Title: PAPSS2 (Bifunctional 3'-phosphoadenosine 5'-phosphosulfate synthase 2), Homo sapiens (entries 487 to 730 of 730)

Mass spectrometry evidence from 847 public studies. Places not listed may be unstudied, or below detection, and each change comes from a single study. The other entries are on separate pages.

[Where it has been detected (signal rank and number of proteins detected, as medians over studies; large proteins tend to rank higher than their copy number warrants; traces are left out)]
medulloblastoma | rank 4600 of 7700 (2 studies, 4400 to 4800)
AML cells | rank 4300 of 6600 (1 study)
MAST109 cells | rank 4900 of 8700 (1 study)
medulloblastoma tumor | rank 4900 of 8300 (1 study)
cardiac organoids | rank 4400 of 6600 (1 study)
HaCaT cells (Homo sapiens with Human alphaherpesvirus 1) | rank 4400 of 6600 (1 study)
SEM cells | rank 5100 of 8100 (1 study)
NCI-H929 cells | rank 5300 of 8500 (1 study)
hESC-derived organoids | rank 4900 of 7200 (1 study)
SK-N-BE(2) cells | rank 5100 of 7600 (1 study)
mammary xenograft tumor (Homo sapiens with Mus musculus) | rank 5600 of 8100 (1 study)
mobilized peripheral blood CD34+ cells | rank 5800 of 8300 (1 study)
prostate cancer cells | rank 6500 of 9600 (1 study)
Merkel cell carcinoma xenograft tumor (Homo sapiens with Mus musculus) | rank 6900 of 11000 (1 study)

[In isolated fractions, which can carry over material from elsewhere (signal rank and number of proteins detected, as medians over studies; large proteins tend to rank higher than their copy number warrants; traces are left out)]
pancreatic stellate cells, cell surface | rank 89 of 1800 (1 study)
SiHa cells, cytoplasm | rank 160 of 2200 (1 study)
MCF-7 cells, extracellular vesicles | rank 220 of 2400 (2 studies, 92 to 360)
pancreatic stellate cells, culture medium | rank 270 of 2100 (1 study)
fibroblasts, cytosol | rank 460 of 6100 (1 study)
fibroblasts, cytosol (Homo sapiens with Murine respirovirus) | rank 470 of 5900 (1 study)
AC16 cells, extracellular vesicles | rank 290 of 2000 (1 study)
IMR-90 cells, insoluble fraction | rank 630 of 7300 (1 study)
engineered vascular tissue, ECM-enriched extract (guanidine) | rank 660 of 7800 (1 study)
brain microvessels, microvessels | rank 320 of 1600 (1 study)
fibroblasts, organelles (Homo sapiens with Murine respirovirus) | rank 730 of 6700 (1 study)
liver, microsomes | rank 570 of 3800 (1 study)
engineered vascular tissue, soluble extract | rank 860 of 8100 (1 study)
fibroblasts, nucleus (Homo sapiens with Murine respirovirus) | rank 780 of 6600 (1 study)
foreskin fibroblasts, cytoplasm | rank 740 of 5900 (1 study)
fibroblasts, nucleus | rank 840 of 6600 (1 study)
liver, low-speed pellet | rank 640 of 3600 (1 study)
trophectoderm stem cells, nanovesicles | rank 490 of 2100 (1 study)
fibroblasts, organelles | rank 940 of 6700 (1 study)
HEK293F cells, cytoplasm | rank 870 of 5700 (1 study)
trophectoderm stem cells, extracellular vesicles | rank 570 of 2300 (1 study)
HUVEC, culture medium | rank 840 of 3100 (1 study)
brain microvascular endothelial cells, extracellular vesicles | rank 820 of 2900 (1 study)
MDA-MB-231 cells, cytosol | rank 1100 of 4200 (1 study)
vascular smooth muscle cells, extracellular vesicles | rank 1100 of 3900 (1 study)
iPSC-derived cardiac fibroblast matrix, decellularized extracellular matrix | rank 1400 of 5700 (1 study)
IMR-90 cells, soluble fraction | rank 1600 of 7100 (1 study)

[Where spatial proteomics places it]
cytosol | NCI-H2009 cells, U2OS cells, HEK293 cells, SGBS adipocytes, SGBS preadipocytes, A549 cells
cytosol, including cytoskeleton | HCC827 cells, MCF7 cells, NCI-H322 cells

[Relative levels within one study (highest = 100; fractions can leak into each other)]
pleura cancer cell lines 100, kidney cancer cell lines 47, biliary tract cancer cell lines 41, thyroid cancer cells 29, down to haematopoietic and lymphoid cancer cell lines 5
MCF7 cells 100, HCC70 cells 78, HCC1569 cells 42, BT-549 cells 35, down to HCC1187 cells 27
MCF7 cells 100, T47D cells 50, HCC38 cells 48, MDA-MB-157 cells 44, down to BT-20 cells 20
SUM185PE cells 100, HCC2157 cells 60, MDA-MB-231 cells 30, MDA-MB-468 cells 26, down to MDA-MB-453 cells 15
hepatocytes 100, hepatic stellate cells 95, liver sinusoidal endothelial cells 94, Kupffer cells 13
foreskin fibroblasts 100, induced pluripotent stem cells 20, embryoid bodies 15
HT-29 cells 100, induced pluripotent stem cells 24, RKO cells 11
foreskin fibroblasts 100, embryonic stem cells 27, embryoid bodies 24
foreskin fibroblasts 100, embryonic stem cells 28, embryoid bodies 23
SKM-1 cells 100, HEL92.1.7 cells 100, UT-7 cells 85, Kasumi-1 cells 67, down to OCI-AML3 cells 12
RPMI-7951 cells 100, A375 cells 25, SK-MEL-3 cells 10, G-361 cells 9, down to SH-4 cells 5
COG-LL-356h cells 100, A3 cells 61, COG-LL-332h cells 27, NALM-16 cells 27, down to SUP-B15 cells 7
SU.86.86 cells 100, TT cells 69, COR-L24 cells 38, KYSE-270 cells 36
lung alveoli 100, fibroblastic foci 57, mature scar 13
iPSC-derived endothelial cells 100, HUVEC 75, induced pluripotent stem cells 5
CAL-33 cells 100, HEK293T cells 77, SK-N-AS cells 27, Jurkat cells 6
RPE1 cells 100, U2OS cells 33, HCT116 cells 9, HEK293T cells 9
HuH-1 cells 100, SNU-387 cells 47, SNU-182 cells 35, PH5CH hepatocytes 33, down to HepG2 cells 1
NCI-H1975 cells 100, NCI-H2030 cells 95, LPS141 cells 69, MCF7 cells 67, down to Jurkat cells 2
cancer-associated fibroblasts culture medium 100, lung cancer cell lines culture medium 79, pancreatic cancer cell lines culture medium 50, colorectal cancer cell lines culture medium 48
SW1990 cells 100, AsPC-1 cells 90, PANC-1 cells 49, HPAC cells 28, down to Panc 10.05 cells 6
HuH-1 cells 100, SNU-387 cells 47, SNU-182 cells 35, PH5CH-LTm cells 34, down to HepG2 cells 1
NCI-H23 cells culture medium 100, NCI-H1437 cells culture medium 78, NCI-H1975 cells culture medium 36
pancreatic stellate cells 100, PANC-1 and stellate cell co-culture 26, PANC-1 cells 8
pancreatic stellate cells 100, PANC-1 and stellate cell co-culture 46, PANC-1 cells 16
ES-2 cells 100, CaOV3 cells 89, SK-OV-3 cells 83, A2780 cells 68, down to OVSAHO cells 20
MDA-MB-231 cells 100, BT-549 cells 19, MCF10A cells 2
terminal ileum 100, proximal colon 67, distal colon 49
fractions of HEK293T cells: REEP5-positive ER membrane vesicles 100, whole 58, microsomes 43
fractions of MDA-MB-231 cells: small extracellular vesicles 100, blebbisomes 26, motile vesicles 23, large extracellular vesicles 15

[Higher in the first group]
human 22Rv1 prostate cancer cells | PeS-9 (4 µM, 48 h) vs DMSO vehicle | quantified only in PeS-9 48 h (n=3)
human A549 lung adenocarcinoma cells | dexamethasone (1 µM, 48 h) vs untreated | 1.5-fold (n=4)
human A549 lung carcinoma cells | 4 Gy ionizing radiation vs unirradiated, both control siRNA | 1.5-fold (n=3)
adrenal gland tissue from children | adrenocortical tumour vs normal adrenal tissue | 3.5-fold (n=32)
human acute myeloid leukaemia cells | TGS1 knockdown vs control shRNA | 1.6-fold (n=3)
primary B cells isolated from human peripheral blood and cultured | EBV infection (14 days) vs uninfected | 2.6-fold (n=3)
primary B cells isolated from human peripheral blood and cultured | EBV infection (28 days) vs uninfected | 6-fold (n=3)
human BT-549 breast cancer cells vs human MCF-10A breast epithelial cells | BT-549 triple-negative breast cancer cells vs non-tumorigenic MCF-10A cells | 7.9-fold (n=9)
human C3A hepatocellular carcinoma cells | 3D culture vs 2D culture | 1.6-fold (n=3)
human Calu-3 cells | SARS-CoV-2 infection (24 h) vs mock | 1.5-fold (n=3)
differentiated epithelial cells of human colon organoids grown in vitro vs stem cells of human colon organoids grown in vitro | differentiated cells vs stem cells | 1.7-fold (n=3)
human colorectal cancer patient-derived organoid cells | IKKα knockout vs wild type | 1.7-fold (n=3)
human EW-7 Ewing sarcoma cells with doxycycline-inducible EWSR1-FLI1 shRNA | doxycycline-induced EWSR1-FLI1 knockdown vs untreated | 1.8-fold (n=3)
human HAP1 cells | USP18 knockout vs wild type, both treated with IFN | quantified only in KO + IFN (n=3)
human HCC827 lung adenocarcinoma cells | gefitinib-resistant HCC827/GR vs parental HCC827 | 3.2-fold (n=3)
human HEK293 cells | MRPS27 knockout vs wild type | 1.8-fold (n=4)
human HEK293 cells | COX6B1 knockout vs wild type | 2.1-fold (n=3)
human HEK293 cells | ATP5F1B knockout vs wild type | 1.6-fold (n=3)
human HEK293T cells | chronic heat stress 39 °C for 4 days vs 37 °C, Hsp90α knockout | 1.6-fold (n=3)
human HEK293T cells | chronic heat stress 39 °C for 4 days vs 37 °C, Hsp90β knockout | 1.9-fold (n=3)
human HEK293T cells | DMAC1 knockout vs wild type | 1.7-fold (n=3)
human HT29 colorectal cancer cells | PHD2 and GSTP1 double knockout vs control | 1.5-fold (n=3)
human hTERT RPE-1 retinal pigment epithelial cells | ionizing radiation-induced senescence vs proliferating cells | 2.5-fold (n=4)
induced hepatocytes differentiated from human iPSCs in culture vs human induced pluripotent stem cells | induced hepatocytes vs iPSCs, both control | 3.5-fold (n=5)
human iPSC-derived endothelial cells vs human induced pluripotent stem cells | iPSC-derived endothelial cells (day 21) vs undifferentiated iPSCs | 19-fold (n=3)
human iPSC-derived macrophages (KOLF2 line) differentiated in culture | LPS (24 h) vs unstimulated | 2.1-fold (n=3)
human Ff-I01 iPSCs differentiated into hepatocyte-like cells in 2D culture | day 17 of differentiation vs day 0 iPSCs | 2-fold (n=2)
human Ff-I01 iPSCs differentiated into hepatocyte-like cells in 2D culture | day 21 of differentiation vs day 0 iPSCs | 8.2-fold (n=3)
human jejunal enteroids derived from adult stem cells | apical-out suspension culture vs Matrigel culture, both in differentiation medium for 6 days | 2.4-fold (n=4)
human K029A melanoma cells | pitavastatin (24 h) vs DMSO, in BRAF-inhibitor resistant cells | 1.6-fold (n=3)
human K029A melanoma cells | chronic BRAF-inhibitor resistant vs parental, both DMSO-treated | 3-fold (n=3)
chronically BRAF-inhibitor adapted human K029A melanoma cells | pitavastatin (24 h) vs DMSO, in LacZ-expressing cells | 1.5-fold (n=3)
fresh-frozen tumour tissue from patients with liver or bile duct cancers | hepatocellular carcinoma vs intrahepatic cholangiocarcinoma on normal liver | 4.4-fold (n=6)
human MCF10A cells | TGF-β1 (10 days) vs untreated | 1.9-fold (n=2)
human MCF-7 breast cancer cells | FGF4 (24 h) vs control | 1.5-fold (n=3)
human MCF7 breast cancer cells | tamoxifen-resistant (TAMR) vs parental, both serum-starved and unstimulated | 2.2-fold (n=3)
human MDA-MB-231 breast cancer cells | palbociclib (7 days) vs DMSO, in serum-containing medium | 2-fold (n=2)
human MDA-MB-231 breast cancer cells | palbociclib (7 days) vs DMSO, serum-free medium for the last 24 h | 1.9-fold (n=3)
serum-free culture medium of human MDA-MB-231 breast cancer cells | palbociclib (7 days) vs DMSO | 1.4-fold (n=3)
human MDA-MB-231 breast cancer cells | Melbourne Medium vs conventional DMEM, both in 2D culture | 1.6-fold (n=4)
human MDA-MB-231 breast cancer cells vs human MCF-10A breast epithelial cells | MDA-MB-231 triple-negative breast cancer cells vs non-tumorigenic MCF-10A cells | 57-fold (n=9)
human MHH-ES-1 Ewing sarcoma cells with doxycycline-inducible EWSR1-FLI1 shRNA | doxycycline-induced EWSR1-FLI1 knockdown vs untreated | 1.9-fold (n=3)
primary human myotubes differentiated in culture from skeletal muscle myoblasts in serum-free medium | IGF1 supplementation vs none, day 8 of differentiation | 1.6-fold (n=4)
human pancreatic ductal adenocarcinoma cells | JWJ-01-306 (5 days) vs DMSO | 2-fold (n=3)
pancreatic cells differentiated in vitro from human embryonic stem cell line HUES8 | day 59 duct-like organoids vs day 13 pancreatic progenitors | 1.5-fold (n=3)
conditioned medium of human pancreatic stellate cells | SHP099 vs DMSO | 1.5-fold (n=3)
human PaTu-8902 pancreatic cancer cells | 500 nM brequinar (7 days) vs DMSO | 2.1-fold (n=3)
human PaTu-8902 pancreatic cancer cells | 5 uM brequinar (7 days) vs DMSO | 4.5-fold (n=3)
human PC3 prostate cancer cells vs human RWPE-1 benign prostate epithelial cells | PC3 prostate cancer cells vs benign RWPE-1 cells, both in MEM | 3.4-fold (n=3)
laser-microdissected cells from formalin-fixed prostate tissue of a patient with signet ring cell carcinoma | signet ring carcinoma cells vs non-cancerous epithelial cells | 4.4-fold (n=3)
human RD-ES Ewing sarcoma cells with doxycycline-inducible EWSR1-FLI1 shRNA | doxycycline-induced EWSR1-FLI1 knockdown vs untreated | 2.3-fold (n=3)
human RH-1 Ewing sarcoma cells with doxycycline-inducible EWSR1-FLI1 shRNA | doxycycline-induced EWSR1-FLI1 knockdown vs untreated | 1.6-fold (n=3)
human RPE1 cells arrested in G1 with palbociclib | palbociclib 6 days vs 2 days | 1.4-fold (n=3)
human RPE1 cells arrested in G1 with palbociclib | palbociclib alone (enlarged) vs palbociclib plus Torin1 for 6 days | 2.5-fold (n=3)
human RPE1 cells arrested in G1 with palbociclib | enlarged cells vs contact-inhibited cells, both in palbociclib for 6 days | 2.5-fold (n=3)
in vitro differentiated human SGBS adipocytes | 10 µM TBBPA vs DMSO (8 days) | 2-fold (n=4)
human SH-SY5Y neuroblastoma cells | FT671 vs DMSO, undifferentiated | 3.1-fold (n=3)
human SUM159 breast cancer cells | MZ1-resistant vs parental | 12-fold (n=4)
formalin-fixed paraffin-embedded testis biopsies from men with azoospermia | Sertoli cell only syndrome vs obstructive azoospermia with normal spermatogenesis | 1.7-fold (n=9)
PMA-differentiated human THP-1 macrophages | M2-like polarization (IL-4 + IL-13) vs M0 macrophages | 1.6-fold (n=3)
human U251 glioblastoma cells under continuous temozolomide treatment | temozolomide for 6 days vs untreated | 2.1-fold (n=5)

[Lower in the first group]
human 22Rv1 prostate cancer cells vs human RWPE-1 benign prostate epithelial cells | 22Rv1 prostate cancer cells vs benign RWPE-1 cells, both in MEM | 3.3-fold (n=3)
human A1847 ovarian cancer cells | thalidomide-degrader-resistant vs parental | 2.1-fold (n=4)
extracellular vesicles isolated from human amniotic fluid | term vs second trimester gestation | 2.5-fold (n=6)
ascending colon biopsies from pediatric patients | Crohn's disease affected area vs control | 2.2-fold (n=32)
ascending colon biopsies from pediatric patients | ulcerative colitis affected area vs control | 1.8-fold (n=30)
ascending colon biopsies from pediatric patients | Crohn's disease affected area vs non-affected area | 2-fold (n=32)
human Caki-1 clear cell renal carcinoma cells | ERRα shRNA knockdown vs control shRNA | 1.9-fold (n=3)
colon tissue of patients with metastatic colorectal cancer | primary colorectal carcinoma vs normal adjacent mucosa | 4.4-fold (n=4)
colon tissue from colorectal cancer patients | colorectal cancer tumor vs adjacent normal tissue | 1.8-fold (n=45)
colon mucosa from surgical resections of humans | inflamed Crohn's disease vs non-IBD control | 2-fold (n=8)
colorectal adenocarcinoma tissue of colorectal cancer patients vs colonic mucosa of colorectal cancer patients | colorectal adenocarcinoma vs matched benign colonic mucosa | 3.4-fold (n=15)
10-week cortical organoids differentiated from human induced pluripotent stem cells vs human induced pluripotent stem cells (UCLiOO017-A-1 line) | cortical organoids (IDMA medium) vs undifferentiated iPSCs | quantified only in iPSC (n=3)
adipocytes differentiated in culture from stromal vascular fraction cells of human subcutaneous adipose tissue | rosiglitazone vs solvent control | 2.6-fold (n=7)
embryoid bodies differentiated from human hi12 iPSCs vs human hi12 induced pluripotent stem cells | embryoid bodies vs iPSCs | 1.4-fold (n=3)
human HepG2 cells | simvastatin (25 µM, 48 h) vs vehicle control | quantified only in control (n=3, technical repeats)
human HFF-1 foreskin fibroblasts | HCMV infection (48 h) vs mock, in wild-type cells | 1.7-fold (n=4)
human HFF-1 foreskin fibroblasts | HCMV infection (72 h) vs mock, in wild-type cells | 2-fold (n=4)
human HFF-1 foreskin fibroblasts | HCMV infection (48 h) vs mock, in ZAP knockout cells | 1.8-fold (n=4)
human HFF-1 foreskin fibroblasts | HCMV infection (72 h) vs mock, in ZAP knockout cells | 2.5-fold (n=4)
human HMC3 microglial cells | narciclasine (24 h) vs DMSO | 1.7-fold (n=3)
human HMC3 microglial cells | Torin2 (24 h) vs DMSO | 2.2-fold (n=3)
secreted proteins in serum-free conditioned medium of human HS-5 bone marrow stromal cells | LYN knockout vs wild type | quantified only in LYN WT (n=3)
ionizing radiation-induced senescent human hTERT RPE-1 cells | PRDX6 siRNA vs non-targeting siRNA, in senescent cells | 2.2-fold (n=8)
human hiPSC-derived Ngn2-induced neurons vs human hiPSCs | Ngn2-induced neurons (18 days) vs hiPSCs | 7.3-fold (n=2)
H9 human embryonic stem cells differentiating into induced neurons by NGN2 induction | day 2 vs day 0 of neuronal differentiation | 1.9-fold (n=2)
H9 human embryonic stem cells differentiating into induced neurons by NGN2 induction | day 4 vs day 0 of neuronal differentiation | 1.8-fold (n=2)
H9 human embryonic stem cells differentiating into induced neurons by NGN2 induction | day 6 vs day 0 of neuronal differentiation | 2.5-fold (n=2)
H9 human embryonic stem cells differentiating into induced neurons by NGN2 induction | day 8 vs day 0 of neuronal differentiation | 3.5-fold (n=2); this study has 2 more such comparisons
human iPSC-derived cells carrying doxycycline-inducible NGN2, cultured feeder-free | day 7 of neuronal induction vs undifferentiated iPSCs | 9.5-fold (n=3)
human iPSC-derived cells carrying doxycycline-inducible NGN2, cultured feeder-free | day 14 of neuronal induction vs undifferentiated iPSCs | 10-fold (n=3)
human iPSC-derived cardiomyocytes | day 60 vs day 5 of maturation, wild type | 4.5-fold (n=3)
human induced pluripotent stem cells differentiated into keratinocytes in culture | day 17 of differentiation vs day 0 | 1.9-fold (n=5)
human KOLF2.1J iPSCs differentiated into neurons in culture | day 3 of neuronal differentiation vs undifferentiated iPSCs | 3.8-fold (n=5)
human KOLF2.1J iPSCs differentiated into neurons in culture | day 7 of neuronal differentiation vs undifferentiated iPSCs | 3.3-fold (n=5)
human KOLF2.1J iPSCs differentiated into neurons in culture | day 10 of neuronal differentiation vs undifferentiated iPSCs | 2.5-fold (n=5)
human KOLF2.1J iPSCs differentiated into neurons in culture | day 14 of neuronal differentiation vs undifferentiated iPSCs | 2.8-fold (n=5); this study has 2 more such comparisons
human NGN3-inducible iPSC-derived neurons (NGN3m line) differentiated in culture | day 5 vs day 0 of doxycycline-induced NGN3 differentiation | quantified only in Day 0 (n=3)
human Ff-I01 iPSCs differentiated into hepatocyte-like cells in 2D culture | day 9 of differentiation vs day 0 iPSCs | 1.6-fold (n=3)
human Ff-I01 iPSCs differentiated into hepatocyte-like cells in 2D culture | day 11 of differentiation vs day 0 iPSCs | 2-fold (n=3)
human Ff-I01 iPSCs differentiated into hepatocyte-like cells in 2D culture | day 13 of differentiation vs day 0 iPSCs | 1.7-fold (n=3)
human K029A melanoma cells | pitavastatin plus GGPP vs pitavastatin alone, in BRAF-inhibitor resistant cells | 1.5-fold (n=3)
immortalized human KM155C25 skeletal muscle satellite cells | differentiation day 1 (24 h) vs proliferating myoblasts (day -1) | 1.6-fold (n=3)
immortalized human KM155C25 skeletal muscle satellite cells | differentiation day 2 (48 h) vs proliferating myoblasts (day -1) | 1.9-fold (n=3)
immortalized human KM155C25 skeletal muscle satellite cells | differentiation day 3 (72 h) vs proliferating myoblasts (day -1) | 2.1-fold (n=3)
immortalized human KM155C25 skeletal muscle satellite cells | differentiation day 4 (96 h) vs proliferating myoblasts (day -1) | 2.2-fold (n=3)
liver tissue from patients with hepatocellular carcinoma | hepatocellular carcinoma tumor vs adjacent non-tumor tissue | 2.6-fold (n=124)
liver tissue of hepatocellular carcinoma patients | hepatocellular carcinoma tumor vs matched adjacent non-tumor tissue | 2.7-fold (n=8)
liver tissue of patients with metastatic colorectal cancer vs colon tissue of patients with metastatic colorectal cancer | liver metastasis vs normal adjacent colon mucosa | 3.3-fold (n=4)
formalin-fixed paraffin-embedded liver tissue from patients with hepatocellular carcinoma | lymphocyte-rich hepatocellular carcinoma vs adjacent normal tissue | 2.4-fold (n=13)
immune cell-depleted cell pellets (tumor, hepatocyte and stromal cells) from liver tissue of patients with hepatocellular carcinoma | hepatocellular carcinoma tumor vs adjacent non-tumorous liver | 2.1-fold (n=29)
RIPA-soluble protein fraction of human liver tissue | severe alcohol-related hepatitis vs healthy liver | 1.9-fold (n=11)
RIPA-insoluble protein fraction of human liver tissue | severe alcohol-related hepatitis vs healthy liver | 2.2-fold (n=11)
RIPA-insoluble protein fraction of human liver tissue | severe alcohol-related hepatitis vs alcohol-related cirrhosis | 2-fold (n=11)
lung tissue biopsies from adult patients | idiopathic pulmonary fibrosis vs control | 1.9-fold (n=11)
lung tissue of non-small cell lung cancer patients | lung tumor vs normal tumor-adjacent tissue | 1.9-fold (n=25)
human MCF-7 breast cancer cells FACS-sorted from 3D spheroids | co-culture with neural progenitor cells vs spheroids alone | 2.2-fold (n=4)
human MCF7 breast cancer cells | long-term estrogen deprivation vs parental regular medium | 2-fold (n=3)
human MO3.13 oligodendroglial cell line | PMA vs untreated | 1.5-fold (n=3)
immortalized human skeletal muscle cells (7304.1 line) in differentiation medium vs immortalized human skeletal muscle cells (7304.1 line) in proliferation medium | differentiation medium vs proliferation medium | 2-fold (n=3)
primary human myotubes differentiated in culture from skeletal muscle myoblasts in serum-free medium | day 10 vs day 1 of differentiation, without IGF1 | 2.9-fold (n=4)
primary human myotubes differentiated in culture from skeletal muscle myoblasts in serum-free medium | day 10 vs day 1 of differentiation, with IGF1 | 2.1-fold (n=4)
formalin-fixed paraffin-embedded pancreas tissue from people | pancreatoblastoma vs normal | 2.9-fold (n=9)
formalin-fixed paraffin-embedded pancreas tissue from people | pancreatic ductal adenocarcinoma vs normal | 2.3-fold (n=9)
human ReNcell neural stem cells differentiated into neurons | day 3 vs day 0 of neuronal induction, 3D culture | 1.4-fold (n=2)
human ReNcell neural stem cells differentiated into neurons | day 8 vs day 0 of neuronal induction, 3D culture | 1.6-fold (n=2)
human ReNcell neural stem cells differentiated into neurons | day 18 vs day 0 of neuronal induction, 3D culture | 1.8-fold (n=2)
human RWPE-1 benign prostate epithelial cells | KSFM vs MEM culture medium in RWPE-1 cells | 2.9-fold (n=3)
in vitro differentiated human SGBS adipocytes | rosiglitazone vs DMSO (4 days) | 1.6-fold (n=4)
in vitro differentiated human SGBS adipocytes | 10 µM TBBPS vs DMSO (4 days) | 1.6-fold (n=4)
in vitro differentiated human SGBS adipocytes | rosiglitazone vs DMSO (8 days) | 1.8-fold (n=3)
in vitro differentiated human SGBS adipocytes | 10 µM TBBPS vs DMSO (8 days) | 1.6-fold (n=4)
human SH-SY5Y neuroblastoma cells | differentiation for 10 days vs undifferentiated, wild type | 2.1-fold (n=3)
human SKOV3 ovarian cancer cells | PIK3R2 siRNA vs nonspecific siRNA | 1.6-fold (n=3)
sonicate fluid from arthroplasty components removed at revision surgery from people | periprosthetic joint infection vs non-infectious arthroplasty failure | 2.1-fold (n=24)
human UM-Chor1 chordoma cells expressing Cas9 | TBXT-inhibiting DARPin D4 vs control DARPin E3_5, both with non-targeting sgRNA | 3.2-fold (n=3)
human UM-Chor1 chordoma cells expressing Cas9 | TBXT-inhibiting DARPin D4 vs control DARPin E3_5, both with IGFBP3 knockout | 3.1-fold (n=3)

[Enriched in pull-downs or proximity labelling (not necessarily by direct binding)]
lncRNA RAP-MS pull-downs from human foreskin fibroblasts lytically infected with HCMV Toledo | RNA1.2 sense probe vs antisense probe | quantified only in RNA1.2 sense (n=2)
lncRNA RAP-MS pull-downs from human foreskin fibroblasts lytically infected with HCMV Toledo | RNA4.9 sense probe vs antisense probe | quantified only in RNA4.9 sense (n=2)
anti-Flag BAR pull-downs from human MCF7-Tet-Off cells with inducible ERα-Flag | ERα-Flag BAR without doxycycline vs with doxycycline (ERα-Flag silenced) | 4.7-fold (n=3)
streptavidin pull-downs of biotinylated proteins from human MRC-5/hTERT lung fibroblasts expressing TurboID fusions | STAT1-TurboID vs TurboID-GFP, no IFN-α2 | 2.5-fold (n=3)
anti-GFP nanobody pull-downs from nuclear extracts of human U2OS cells | YFP-PML pull-down vs wild-type control pull-down, both untreated | 2.3-fold (n=4)
streptavidin pull-downs from human U2OS Flp-In T-REx cells expressing TurboID fusions, induced with tetracycline for 24 h | TurboID-TAp53β pull-down vs TurboID alone | 5-fold (n=3)
streptavidin pull-downs from human U2OS Flp-In T-REx cells expressing TurboID fusions, induced with tetracycline for 24 h | TurboID-TAp53γ pull-down vs TurboID alone | 2.2-fold (n=3)
streptavidin pull-downs from human U2OS Flp-In T-REx cells expressing TurboID fusions, induced with tetracycline for 24 h | TurboID-Δ40p53α pull-down vs TurboID alone | 3.6-fold (n=3)

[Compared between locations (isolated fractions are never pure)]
Homo sapiens | embryonal carcinoma cells vs foreskin fibroblasts | 4-fold lower (n=3)
Homo sapiens culture medium | CAF secretome vs colorectal cancer cell secretome | 1.6-fold higher (n=9)
Homo sapiens | cultured fibroblasts vs cultured keratinocytes | 4.4-fold higher (n=5)
conditioned medium of human DiFi colorectal cancer cells | exomeres vs extracellular vesicle pellet, 2D culture | 2.4-fold lower (n=3)
conditioned medium of human DiFi colorectal cancer cells | supermeres vs extracellular vesicle pellet, 2D culture | 5.7-fold lower (n=3)
laser-capture microdissected formalin-fixed lung tissue from humans | epithelium overlying fibroblastic foci vs IPF alveoli | 2.8-fold lower (n=11)
laser-capture microdissected formalin-fixed lung tissue from humans | fibroblastic foci vs IPF alveoli | 4-fold lower (n=12)
Homo sapiens | fibroblasts vs iPSCs | 4.7-fold higher (n=3)
Homo sapiens | foreskin fibroblasts vs H9 embryonic stem cells | 3.7-fold higher (n=3)
Homo sapiens | foreskin fibroblasts vs HS980 embryonic stem cells | 3.6-fold higher (n=3)
Homo sapiens foreskin fibroblasts | nuclear vs cytoplasmic fraction, mock-infected | 5.9-fold lower (n=3)
Homo sapiens | immortalized HCMEC/D3 cells vs primary HBMVEC | 1.8-fold lower (n=3)
Homo sapiens HEK293F cells | nuclear fraction vs cytoplasmic fraction | 2.4-fold lower (n=4)
human HEK293T cells expressing cleavable epitope-tagged REEP5 | microsomes vs cell lysate | 1.4-fold lower (n=3)
Homo sapiens | HepG2 cells vs PH5CH hepatocytes | 29-fold lower (n=3)
Homo sapiens | HT-29 cells vs iPSCs | 4.1-fold higher (n=3)
Homo sapiens | HUVECs vs iPSCs | 13-fold higher (n=3)
Homo sapiens | KURAMOCHI vs CAOV3 cells | 2.1-fold lower (n=6)
Homo sapiens | MCF-7 vs HEK293 cells | 4-fold higher (n=3)
extracellular vesicles from human MDA-MB-231 breast cancer cells | MoVes vs small EVs | 4.2-fold lower (n=3)
Homo sapiens | ductal organoids vs exocrine tissue | 7.1-fold lower (n=2)
Homo sapiens | islets vs exocrine tissue, non-pregnant | 2.5-fold higher (n=6)
Homo sapiens | stroma vs tumor epithelium | 1.7-fold higher (n=15)
Homo sapiens | RKO cells vs iPSCs | 2.2-fold lower (n=3)

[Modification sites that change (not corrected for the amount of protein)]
S15 phosphorylation (O95340): human cardiac myocytes (HCM) in culture | 10% serum (10 min) vs untreated | 26-fold higher (n=4)
Y20 phosphotyrosine (O95340): orthotopic xenograft tumours of human HPAF-II pancreatic cancer cells in NSG mice | ETC-159 (56 h) vs vehicle | 1.8-fold lower (n=5)